## yodC, Uncharacterized protein YodC, Escherichia coli

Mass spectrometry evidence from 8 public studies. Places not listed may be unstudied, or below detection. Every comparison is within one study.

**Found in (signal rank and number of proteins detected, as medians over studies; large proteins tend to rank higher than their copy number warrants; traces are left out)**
  cultured cells	no. 1300 of 2500 (5 studies, 1100 to 1900)
  biofilm	no. 1400 of 2400 (1 study)
  cultured cells (Escherichia coli with Escherichia phage hildybeyeler)	no. 1500 of 2400 (1 study)

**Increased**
  tusA deletion vs wild type [Escherichia coli BW25113 cells grown anaerobically in LB with nitrate]: quantified only in ΔtusA (n=3)
  2,2'-dipyridyl (iron chelation) vs no chelator, in tusA deletion [Escherichia coli BW25113 cells grown anaerobically in LB with nitrate]: 1.5x (n=3)

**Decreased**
  45 min outgrowth vs stationary phase (0 min) [Escherichia coli K-12 cells growing in LB]: quantified only in 0 min (n=2)
  90 min outgrowth vs stationary phase (0 min) [Escherichia coli K-12 cells growing in LB]: quantified only in 0 min (n=2)